# gstp1 (Glutathione S-transferase pi), Danio rerio [Q9DDU5]

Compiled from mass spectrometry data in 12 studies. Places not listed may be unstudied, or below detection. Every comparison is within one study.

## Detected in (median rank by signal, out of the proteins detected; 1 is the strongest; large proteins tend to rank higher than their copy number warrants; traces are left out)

  larval trunk [no. 120 of 5700 (1 study)]
  eye [no. 72 of 1700 (2 studies, 60 to 85)]
  atrium [no. 180 of 5300 (1 study)]
  liver [no. 240 of 5200 (1 study)]
  ventricle [no. 270 of 5000 (1 study)]
  heart [no. 160 of 1200 (1 study)]
  endothelial cells [no. 220 of 2000 (1 study)]
  larva [no. 320 of 3700 (2 studies, 250 to 400)]
  heart ventricle [no. 120 of 440 (1 study)]
  heart atrium [no. 240 of 830 (1 study)]

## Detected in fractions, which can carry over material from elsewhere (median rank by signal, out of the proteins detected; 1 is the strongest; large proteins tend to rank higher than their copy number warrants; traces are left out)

  brain, myelin [no. 150 of 480 (1 study)]

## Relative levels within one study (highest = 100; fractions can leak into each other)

  fractions of heart ventricle: whole 100, decellularized extracellular matrix 15

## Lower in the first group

  atria of adult zebrafish hearts | ttnaΔ9/Δ9 vs wild type | 1.5x (n=3)